Title: eif3h Eukaryotic translation initiation factor 3 subunit H in Neurospora crassa [Q7S9Y9]

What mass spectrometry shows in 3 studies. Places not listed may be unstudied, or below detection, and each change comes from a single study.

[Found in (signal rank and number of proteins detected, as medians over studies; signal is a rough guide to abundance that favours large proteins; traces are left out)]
- cultured cells: no. 460 of 3200 (2 studies, 450 to 470)
- conidia: no. 620 of 3600 (1 study)
- mycelium: no. 780 of 3600 (1 study)